# Saccharomyces cerevisiae EMP70, Transmembrane 9 superfamily member 1

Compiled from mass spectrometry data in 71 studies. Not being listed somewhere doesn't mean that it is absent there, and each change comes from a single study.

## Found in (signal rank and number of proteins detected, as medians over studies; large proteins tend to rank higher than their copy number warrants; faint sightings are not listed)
  cultured cells [#1200 of 3300 (61 studies, middle half 1000 to 1600)]
  colonies [#1500 of 2500 (1 study)]

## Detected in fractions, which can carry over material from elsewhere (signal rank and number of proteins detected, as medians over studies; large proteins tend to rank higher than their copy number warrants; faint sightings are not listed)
  cultured cells, 24,000 g pellet [#170 of 3400 (1 study)]
  cultured cells, 12,000 g pellet [#190 of 3600 (1 study)]
  cultured cells, ER membranes, Elo3 immunoisolation [#260 of 2100 (1 study)]
  cultured cells, ER membranes, Rtn1 immunoisolation [#280 of 2300 (1 study)]
  cultured cells, carbonate-washed membranes [#320 of 2900 (1 study)]
  cultured cells, 78,000 g pellet [#330 of 2800 (1 study)]
  cultured cells, 6,000 g pellet [#550 of 4000 (1 study)]
  cultured cells, vacuolar membrane [#540 of 2600 (1 study)]
  cultured cells, insoluble fraction [#590 of 3000 (2 studies, 520 to 670)]
  cultured cells, 1,000 g pellet [#870 of 3900 (1 study)]
  cultured cells, crude membranes [#850 of 3500 (1 study)]
  cultured cells, nucleus [#930 of 3400 (1 study)]
  cultured cells, 3,000 g pellet [#1000 of 3900 (1 study)]

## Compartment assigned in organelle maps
  Golgi apparatus (UniProt gives endosome membrane and vacuole) [yeast cells]

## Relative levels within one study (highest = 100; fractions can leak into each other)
  fractions of cultured cells: carbonate-washed membranes 100, ER membranes, Rtn1 immunoisolation 92, crude membranes 43, whole 16
  fractions of cultured cells: 24,000 g pellet 100, 12,000 g pellet 85, 6,000 g pellet 33, 78,000 g pellet 32, down to cytosol 1

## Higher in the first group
  nitrogen limitation (C/N 50) vs carbon limitation [Saccharomyces cerevisiae chemostat cultures at dilution rate 0.2 per hour]: 1.3× (n=2)
  2 h recovery vs YPE growth, wild type [Saccharomyces cerevisiae cells]: 1.6× (n=3)

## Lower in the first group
  tunicamycin (4 h) vs untreated [wild-type Saccharomyces cerevisiae cells grown in SCD medium]: 1.5× (n=4)
  37 °C for 60 min vs 25 °C, Hsf1-depleted Msn2/4-deleted cells [Saccharomyces cerevisiae cells]: 1.6× (n=3)
  desiccated and rehydrated soluble fraction vs total lysate [clarified lysate of Saccharomyces cerevisiae BY4742 cells from log-phase culture]: 2.1× (n=3)
  ethanol vs glucose as carbon source, wild type [Saccharomyces cerevisiae cells]: 2.1× (n=4)
  prior heat shock vs no heat shock, 20 h glucose starvation [haploid Saccharomyces cerevisiae cells grown in SCD medium]: 1.6× (n=4)

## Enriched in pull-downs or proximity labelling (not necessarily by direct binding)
  His-Hsc82 pull-down vs untagged strain pull-down [cobalt-affinity pull-downs from UV-irradiated Saccharomyces cerevisiae W303 cells]: quantified only in His-Hsc82 WT (n=3)
  ALFA-tagged Lcb1 lacking transmembrane helix 1 pull-down vs untagged control pull-down [anti-ALFA pull-downs from Saccharomyces cerevisiae cells]: 3.9× (n=3)

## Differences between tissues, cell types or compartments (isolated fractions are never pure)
  Elo3-isolated ER membranes vs whole cell lysate [Saccharomyces cerevisiae cells expressing Elo3 bait grown in SCD complete medium]: 15× higher (n=3)
  Rtn1-isolated ER membranes vs whole cell lysate [Saccharomyces cerevisiae cells expressing Rtn1 bait grown in SCD complete medium]: 14× higher (n=3)